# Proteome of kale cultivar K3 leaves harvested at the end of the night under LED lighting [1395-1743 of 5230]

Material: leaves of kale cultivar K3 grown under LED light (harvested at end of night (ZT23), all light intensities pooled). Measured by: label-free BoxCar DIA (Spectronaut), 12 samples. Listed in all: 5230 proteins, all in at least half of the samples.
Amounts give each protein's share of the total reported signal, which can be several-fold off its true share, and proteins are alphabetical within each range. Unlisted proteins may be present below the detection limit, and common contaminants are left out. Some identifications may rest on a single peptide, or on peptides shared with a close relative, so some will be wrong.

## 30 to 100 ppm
A0A0D2ZQ43 (RRM domain-containing protein); A0A0D2ZQN7 (Phenylalanine ammonia-lyase); A0A0D2ZQS5 (Water-soluble chlorophyll protein); A0A0D2ZS68 (Aspartate aminotransferase); A0A0D2ZSE1 (NAD(P)H-hydrate epimerase); A0A0D2ZTD1 (Uncharacterized protein); A0A0D2ZTX2 (T-complex protein 1 subunit zeta); A0A0D2ZUC2 (AtTam37 zinc finger domain-containing protein); A0A0D2ZV11 (Protein PALE CRESS, chloroplastic); A0A0D2ZW45 (Phosphatase PP2A regulatory subunit A/Splicing factor 3B subunit 1-like HEAT repeat domain-containing protein); A0A0D2ZWB7 (AA_TRNA_LIGASE_II_ALA domain-containing protein); A0A0D2ZWG5 (Aldedh domain-containing protein); A0A0D3A0S6 (N-acyl-L-amino-acid amidohydrolase); A0A0D3A0T1 (Geranylgeranyl pyrophosphate synthase); A0A0D3A181 (RNase III domain-containing protein); A0A0D3A1D0 (red chlorophyll catabolite reductase); A0A0D3A1H2 (RRM domain-containing protein); A0A0D3A1S9 (non-specific serine/threonine protein kinase); A0A0D3A1T5 (Iso_dh domain-containing protein); A0A0D3A1Y6 (30S ribosomal protein S16); A0A0D3A285 (Histone deacetylase); A0A0D3A3E1 (Uncharacterized protein); A0A0D3A3U0 (Uncharacterized protein); A0A0D3A4E1 (Vps54 domain-containing protein); A0A0D3A4N2 (FAD-binding PCMH-type domain-containing protein); A0A0D3A4N3 (Tripeptidyl-peptidase II); A0A0D3A4W0 (BAG domain-containing protein); A0A0D3A4Z4 (Peptide-methionine (R)-S-oxide reductase).
A0A0D3A5S5 (SUN domain-containing protein); A0A0D3A5Z5 (Uncharacterized protein); A0A0D3A6C9 (Rieske domain-containing protein); A0A0D3A6I2 (Glycylpeptide N-tetradecanoyltransferase); A0A0D3A731 (Molybdate-anion transporter); A0A0D3A7N7 (Smr domain-containing protein); A0A0D3A806 (Glycosyltransferase); A0A0D3A9V8 (Calreticulin); A0A0D3A9W3 (Proteasome subunit beta); A0A0D3AA55 (Dynamin GTPase); A0A0D3AC03 (LRRNT_2 domain-containing protein); A0A0D3AC82 (RNA helicase); A0A0D3ADJ1 (MORF/ORRM1/DAG-like MORF domain-containing protein); A0A0D3AEE8 (Uncharacterized protein); A0A0D3AEH8 (DNA damage-binding protein 1); A0A0D3AEU3 (Adenosine kinase); A0A0D3AF83 (Protein TRIGALACTOSYLDIACYLGLYCEROL 4, chloroplastic); A0A0D3AG16 (6-phosphogluconate dehydrogenase, decarboxylating); A0A0D3AHM9 (Lipase_GDSL domain-containing protein); A0A0D3AI31 (Glutamate dehydrogenase); A0A0D3AIN7 (SUI1 domain-containing protein); A0A0D3AIR8 (Alpha-L-arabinofuranosidase B arabinose-binding domain-containing protein); A0A0D3AJB4 (CRM domain-containing protein); A0A0D3AJC2 (Lipoyl-binding domain-containing protein); A0A0D3AJE8 (Protein kinase domain-containing protein); A0A0D3AKI6 (2-carboxy-D-arabinitol-1-phosphatase); A0A0D3ALM8 (F-box domain-containing protein); A0A0D3ALU9 (HATPase_c domain-containing protein).
A0A0D3ANI9 (Midasin); A0A0D3APN7 (Glycosyl transferase family 3 domain-containing protein); A0A0D3APP7 (Caleosin); A0A0D3AQ01 (CRAL-TRIO domain-containing protein); A0A0D3AQ16 (RRM domain-containing protein); A0A0D3AQF2 (Ribosomal_L6e_N domain-containing protein); A0A0D3AQF5 (Sulfotransferase); A0A0D3AQH2 (60S ribosomal protein L35a); A0A0D3AS15 (TOG domain-containing protein); A0A0D3ASV4 (Amine oxidase); A0A0D3AT05 (Glutathione peroxidase); A0A0D3AT24 (PUA domain-containing protein); A0A0D3ATL6 (Microsomal prostaglandin E synthase 2); A0A0D3AUC8 (NB-ARC domain-containing protein); A0A0D3AV57 (ABC transporter domain-containing protein); A0A0D3AV92 (ENTH domain-containing protein); A0A0D3AVS4 (Sm domain-containing protein); A0A0D3AVU4 (Proteasome assembly chaperone 1); A0A0D3AW54 (Cytochrome c domain-containing protein); A0A0D3AWR2 (Metalloenzyme domain-containing protein); A0A0D3AX90 (Signal peptidase complex subunit 3); A0A0D3AX95 (Seryl-tRNA synthetase); A0A0D3AXH4 (MATH domain-containing protein); A0A0D3AXJ1 (Glutamyl-tRNA synthetase); A0A0D3AYK9 (Beta-galactosidase); A0A0D3AYT0 (UspA domain-containing protein); A0A0D3AYU8 (Succinate dehydrogenase [ubiquinone] flavoprotein subunit, mitochondrial); A0A0D3B098 (Succinate--CoA ligase).
A0A0D3B0G9 (40S ribosomal protein S6); A0A0D3B0H9 (Very-long-chain (3R)-3-hydroxyacyl-CoA dehydratase); A0A0D3B0W2 (Selenoprotein O); A0A0D3B0Y5 (Oligomycin sensitivity conferral protein); A0A0D3B124 (Mitochondrial phosphate transporter); A0A0D3B294 (Uncharacterized protein); A0A0D3B2W3 (Lipocln_cytosolic_FA-bd_dom domain-containing protein); A0A0D3B358 (RuBisCO large subunit-binding protein subunit beta, chloroplastic); A0A0D3B3J8 (Uncharacterized protein); A0A0D3B3N4 (Glutamine amidotransferase type-2 domain-containing protein); A0A0D3B3T1 (Tryptophanyl-tRNA synthetase); A0A0D3B410 (Superoxide dismutase); A0A0D3B449 (WD_REPEATS_REGION domain-containing protein); A0A0D3B450 (RanBD1 domain-containing protein); A0A0D3B4A5 (Glutathione transferase); A0A0D3B699 (Thioredoxin reductase); A0A0D3B6N0 (4-hydroxy-tetrahydrodipicolinate reductase); A0A0D3B6X5 (Phosphomannomutase); A0A0D3B746 (Protein disulfide-isomerase); A0A0D3B771 (glutathione transferase); A0A0D3B7P1 (peptidylprolyl isomerase); A0A0D3B8Z0 (Protein translocase subunit SecA); A0A0D3B910 (60S acidic ribosomal protein P1); A0A0D3B942 (Mitogen-activated protein kinase); A0A0D3B963 (Aquaporin); A0A0D3B985 (Sieve element occlusion N-terminal domain-containing protein); A0A0D3B9F2 (Ubiquitin receptor RAD23); A0A0D3B9X2 (AMP-binding domain-containing protein).
A0A0D3B9Z2 (Shikimate dehydrogenase); A0A0D3BA96 (PI-PLC Y-box domain-containing protein); A0A0D3BAQ4 (Eukaryotic translation initiation factor 3 subunit G); A0A0D3BAV7 (Ribosomal_S7 domain-containing protein); A0A0D3BAX2 (NADH dehydrogenase [ubiquinone] 1 alpha subcomplex subunit 6); A0A0D3BBP6 (Dihydrolipoyl dehydrogenase); A0A0D3BDB6 (Indole-3-glycerol-phosphate synthase); A0A0D3BEX1 (Asparagine synthase (glutamine-hydrolyzing)); A0A0D3BF93 (3'(2'),5'-bisphosphate nucleotidase); A0A0D3BFB2 (RCC1-like domain-containing protein); A0A0D3BG01 (Calnexin homolog); A0A0D3BG61 (FAS1 domain-containing protein); A0A0D3BGR8 (Poly(A)-specific ribonuclease); A0A0D3BHB8 (Isovaleryl-CoA dehydrogenase, mitochondrial); A0A0D3BHZ5 (Eukaryotic translation initiation factor 5A); A0A0D3BJ73 (Histidine--tRNA ligase); A0A0D3BJB3 (Fructose-bisphosphate aldolase); A0A0D3BJH5 (WD_REPEATS_REGION domain-containing protein); A0A0D3BJY3 (UBC core domain-containing protein); A0A0D3BK72 (RRM domain-containing protein); A0A0D3BKK8 (SET domain-containing protein); A0A0D3BKN6 (J domain-containing protein); A0A0D3BKN7 (Tubulin beta chain); A0A0D3BL07 (TPR_REGION domain-containing protein); A0A0D3BLH7 (Trans-caffeoyl-CoA 3-O-methyltransferase); A0A0D3BMD8 (ATP-dependent Clp protease proteolytic subunit); A0A0D3BME8 (Alanine--tRNA ligase); A0A0D3BMH2 (Epimerase domain-containing protein).
A0A0D3BMR1 (RRM domain-containing protein); A0A0D3BN13 (Aldedh domain-containing protein); A0A0D3BNE4 (Nop domain-containing protein); A0A0D3BP47 (S-formylglutathione hydrolase); A0A0D3BP54 (Thioredoxin reductase); A0A0D3BP63 (HP domain-containing protein); A0A0D3BPE8 (Serine/threonine-protein phosphatase 5); A0A0D3BPF0 (Citrate synthase); A0A0D3BPX8 (Calycin-like protein); A0A0D3BR95 (Ribosomal_S7 domain-containing protein); A0A0D3BRA5 (Uncharacterized protein); A0A0D3BRQ8 (Protein MOR1); A0A0D3BRU3 (Amidohydro-rel domain-containing protein); A0A0D3BS51 (AAA domain-containing protein); A0A0D3BST6 (PDZ domain-containing protein); A0A0D3BSV2 (Transcription factor Pur-alpha 1); A0A0D3BSY5 (Glycosyltransferase); A0A0D3BTJ4 (DUF641 domain-containing protein); A0A0D3BUT4 (Proteasome subunit alpha type); A0A0D3BWG2 (Cysteine synthase); A0A0D3BYK3 (TYR_PHOSPHATASE_2 domain-containing protein); A0A0D3BYN4 (Rubredoxin-like domain-containing protein); A0A0D3BYS5 (COP9 signalosome complex subunit 8); A0A0D3C124 (VDE lipocalin domain-containing protein); A0A0D3C3L1 (40S ribosomal protein S12); A0A0D3C426 (Plug_translocon domain-containing protein); A0A0D3C486 (Phosphatidylinositol N-acetylglucosaminyltransferase); A0A0D3C4G7 (LEA_2 domain-containing protein).
A0A0D3C4J2 (Uncharacterized protein); A0A0D3C5N4 (Calcium-transporting ATPase); A0A0D3C665 (6,7-dimethyl-8-ribityllumazine synthase); A0A0D3C6J3 (WHy domain-containing protein); A0A0D3C6P9 (Peptidase_S9 domain-containing protein); A0A0D3C6W3 (Uncharacterized protein); A0A0D3C7E7 (Prohibitin); A0A0D3C7I8 (Malate dehydrogenase); A0A0D3C7K6 (Coenzyme F420 hydrogenase/dehydrogenase beta subunit C-terminal domain-containing protein); A0A0D3C7L5 (Nucleolar GTP-binding protein 1); A0A0D3C7P2 (Protein disulfide-isomerase); A0A0D3C8A4 (3-oxoacyl-[acyl-carrier-protein] reductase); A0A0D3C8J6 (J domain-containing protein); A0A0D3C933 (Protein NLRC3); A0A0D3CAK4 (CTLH domain-containing protein); A0A0D3CAP0 (Uncharacterized protein); A0A0D3CAX0 (UDP-glucose 4,6-dehydratase); A0A0D3CB32 (Glyoxylate/succinic semialdehyde reductase 2, chloroplastic); A0A0D3CB40 (Serine/threonine-protein phosphatase 2A 55 kDa regulatory subunit B); A0A0D3CB93 (Ribosomal_L6e_N domain-containing protein); A0A0D3CBT4 (Small nuclear ribonucleoprotein Sm D3); A0A0D3CCU1 (AP-1 complex subunit gamma); A0A0D3CDD4 (T-complex protein 1 subunit epsilon); A0A0D3CDK8 (Plastidal glycolate/glycerate translocator 1, chloroplastic); A0A0D3CDY4 (Uncharacterized protein); A0A0D3CE06 (Mitochondrial import receptor subunit TOM20); A0A0D3CE80 (Uncharacterized protein); A0A0D3CES3 (EF1_GNE domain-containing protein).
A0A0D3CFI5 (Uncharacterized protein); A0A0D3CGU8 (Phosphoribulokinase); A0A0D3CHP6 (DUF2470 domain-containing protein); A0A0D3CI42 (50S ribosomal protein L18); A0A0D3CJ64 (Glutamine synthetase); A0A0D3CJS6 (Phospholipase D); A0A0D3CJT5 (Lipoyl-binding domain-containing protein); A0A0D3CJV9 (Peptidylprolyl isomerase); A0A0D3CKK0 (Glucan endo-1,3-beta-D-glucosidase); A0A0D3CKM7 (WD_REPEATS_REGION domain-containing protein); A0A0D3CL30 (7,8-dihydroneopterin aldolase); A0A0D3CLT2 (Rhodanese domain-containing protein); A0A0D3CMF0 (Glutaredoxin-dependent peroxiredoxin); A0A0D3CMR4 (40S ribosomal protein S3a); A0A0D3CN47 (Enoyl reductase (ER) domain-containing protein); A0A0D3CNF6 (Uncharacterized protein); A0A0D3CNG9 (Cystathionine gamma-synthase); A0A0D3CNP2 (Aminoacylase); A0A0D3CP34 (Indole-3-glycerol-phosphate synthase); A0A0D3CPP3 (AA_TRNA_LIGASE_II_ALA domain-containing protein); A0A0D3CPQ2 (Thioredoxin domain-containing protein); A0A0D3CQ47 (Jacalin-type lectin domain-containing protein); A0A0D3CQ95 (Isoleucyl-tRNA synthetase); A0A0D3CQA9 (Sinigrinase); A0A0D3CSR8 (W2 domain-containing protein); A0A0D3CT51 (Prohibitin); A0A0D3CT68 (Pollen Ole e 1 allergen and extensin family protein); A0A0D3CUB0 (Glucan endo-1,3-beta-D-glucosidase).
A0A0D3CUF4 (C2 domain-containing protein); A0A0D3CUV2 (Sm domain-containing protein); A0A0D3CV18 (Actin-related protein 7); A0A0D3CV23 (C2 domain-containing protein); A0A0D3CVH2 (Lipoxygenase); A0A0D3CVI5 (Uncharacterized protein); A0A0D3CVM2 (Uncharacterized protein); A0A0D3CW05 (14_3_3 domain-containing protein); A0A0D3CW61 (AMP-binding domain-containing protein); A0A0D3CZE5 (1,4-alpha-D-glucan glucanohydrolase); A0A0D3CZH6 (Pyruvate dehydrogenase E1 component subunit alpha); A0A0D3D0I4 (Peptidase S49 domain-containing protein); A0A0D3D138 (Small nuclear ribonucleoprotein Sm D3); A0A0D3D148 (Dolichyl-diphosphooligosaccharide--protein glycosyltransferase subunit 1); A0A0D3D149 (Outer envelope pore protein 21B, chloroplastic); A0A0D3D1Z9 (3-isopropylmalate dehydrogenase); A0A0D3D2W8 (CpSecY); A0A0D3D4D6 (Methylthioribose-1-phosphate isomerase); A0A0D3D695 (tyrosine--tRNA ligase); A0A0D3D6H4 (NTF2 domain-containing protein); A0A0D3D6I8 (3-oxoacyl-[acyl-carrier-protein] reductase); A0A0D3D8S6 (GST C-terminal domain-containing protein); A0A0D3D9E2 (TPT domain-containing protein); A0A0D3DA35 (Bet_v_1 domain-containing protein); A0A0D3DAX9 (RGS domain-containing protein); A0A0D3DB12 (Tonoplast intrinsic protein); A0A0D3DBB5 (Uncharacterized protein); A0A0D3DBH9 (DUF3598 domain-containing protein).
A0A0D3DBN0 (SOUL heme-binding family protein); A0A0D3DCI8 (CTLH domain-containing protein); A0A0D3DD06 (WD_REPEATS_REGION domain-containing protein); A0A0D3DD51 (Starch synthase, chloroplastic/amyloplastic); A0A0D3DD79 (CbiA domain-containing protein); A0A0D3DDE7 (Protein CHAPERONE-LIKE PROTEIN OF POR1, chloroplastic); A0A0D3DEB6 (Uncharacterized protein); A0A0D3DF59 (Plasma membrane-associated cation-binding protein 1); A0A0D3DFI2 (PGR5-like protein 1A, chloroplastic); A0A0D3DFT5 (DUF538 family protein); A0A0D3DFY6 (Ribosomal_L7Ae domain-containing protein); A0A0D3DG06 (Uncharacterized protein); A0A0D3DG82 (Arginyl-tRNA synthetase); A0A0D3DGE7 (Proton pump-interactor 1); A0A0D3DGI6 (Clu domain-containing protein); A0A0D3DGN1 (Glutaredoxin domain-containing protein); A0A0D3DGZ0 (Xyloglucan endotransglucosylase/hydrolase); A0A0D3DH75 (NAD(P)-bd_dom domain-containing protein); A0A0D3DH94 (Protein POLAR LOCALIZATION DURING ASYMMETRIC DIVISION AND REDISTRIBUTION); A0A0D3DHL2 (Cyclin delta-3); A0A0D3DHY5 (Serine carboxypeptidase S28 family protein); A0A0D3DIG7 (Peptidyl-prolyl cis-trans isomerase); A0A0D3DIM9 (Sm-like protein LSM2); A0A0D3DIU0 (Methyltransferase); A0A0D3DIU9 (NADH dehydrogenase [ubiquinone] 1 alpha subcomplex subunit 13); A0A0D3DJD8 (Uncharacterized protein); A0A0D3DJU2 (Signal recognition particle 19 kDa protein); A0A0D3DK02 (Succinate dehydrogenase subunit 5, mitochondrial).
A0A0D3DK23 (Uncharacterized protein); A0A0D3DK37 (Cysteine protease); A0A0D3DKY7 (Phosphoribulokinase); A0A0D3DM77 (AMPKBI domain-containing protein); A0A0D3DM81 (Smr domain-containing protein); A0A0D3DMI2 (Uncharacterized protein); A0A0D3DN63 (WEB family protein); A0A0D3DNR1 (60S ribosomal protein L21); A0A0D3DNR9 (Phosphoglycerate mutase (2,3-diphosphoglycerate-independent)); A0A0D3DP68 (starch synthase); A0A0D3DPA5 (Aspartate-semialdehyde dehydrogenase); A0A0D3DPD5 (RNA helicase); A0A0D3DPI3 (Glyceraldehyde-3-phosphate dehydrogenase); A0A0D3DPY5 (Glutathione S-transferase); A0A0D3DR40 (Glyco_transf_20 domain-containing protein); A0A0D3DR84 (Methyltransferase); A0A0D3DRG6 (Omega-hydroxypalmitate O-feruloyl transferase); A0A0D3DRI6 (Oxalate--CoA ligase); A0A0D3DRN5 (Branched-chain-amino-acid aminotransferase); A0A0D3DTZ6 (AA_kinase domain-containing protein); A0A0D3DUS5 (3-oxoacyl-[acyl-carrier-protein] reductase); A0A0D3DV16 (Prolyl-tRNA synthetase); A0A0D3DV53 (ABC-type xenobiotic transporter); A0A0D3DWA5 (Uncharacterized protein); A0A0D3DX80 (Carboxypeptidase); A0A0D3DXT1 (Thylakoid lumenal protein TL20.3, chloroplastic); A0A0D3DYN1 (CBM20 domain-containing protein); A0A0D3DYQ2 (Fe2OG dioxygenase domain-containing protein).
A0A0D3DZK0 (Anaphase-promoting complex subunit 4 WD40 domain-containing protein); A0A0D3DZN6 (RNA helicase); A0A0D3DZR1 (CAAD domain-containing protein); A0A0D3E003 (Ribosomal protein L19); A0A0D3E036 (CULLIN_2 domain-containing protein); A0A0D3E073 (RRM domain-containing protein); A0A0D3E2E7 (Thioredoxin domain-containing protein); A0A0D3E3S9 (Sod_Cu domain-containing protein); A0A0D3E3W5 (Protein kinase domain-containing protein); A0A0D3E5Z3 (Ubiquitin-like domain-containing protein); A0A0D3E648 (SCP2 domain-containing protein); A0A0D3E680 (Malate dehydrogenase); A0A0D3E6A7 (DUF3700 domain-containing protein); A0A0D3E6V0 (PDZ domain-containing protein); A0A0D3E7A7 (Acetyl-CoA C-acetyltransferase); A0A0D3E7S9 (Sulfotransferase); A0A0D3E851 (Vesicle-fusing ATPase); A0A0D3E8B6 (PAP_fibrillin domain-containing protein); A0A0D3E8I0 (L-ascorbate peroxidase); A0A0D3E8J3 (Coatomer subunit zeta); A0A0D3E9G1 (Clp R domain-containing protein); A0A0D3EA61 (Subtilisin-like protease); A0A0D3EC22 (ENTH domain-containing protein); A0A0D3ECA8 (Glucan endo-1,3-beta-D-glucosidase); A0A0D3ECX7 (ADF-H domain-containing protein); A0A0D3EDI3 (J domain-containing protein); A0A0D3EDP7 (20 kDa chaperonin, chloroplastic); A0A0D3EE05 (POTRA domain-containing protein).
A0A0D3EE37 (Glucose-1-phosphate adenylyltransferase); A0A0D3EEN5 (FAD-binding FR-type domain-containing protein); A0A0D3EFR0 (Tr-type G domain-containing protein); A0A0D3EG34 (diaminopimelate decarboxylase); A0A0D3EGY8 (Uncharacterized protein); A0A0D3EHA6 (FAD-binding PCMH-type domain-containing protein); A0A0D3EHI7 (Glycosyltransferase); A0A0D3EHQ5 (Coatomer subunit delta); A0A0D3EHT2 (K Homology domain-containing protein); A0A0D3EI20 (Iron-sulfur cluster biosynthesis family protein); A0A0D3EI36 (HSF_DOMAIN domain-containing protein); A0A0D3EI43 (1,4-alpha-glucan branching enzyme); PFK (ATP-dependent 6-phosphofructokinase).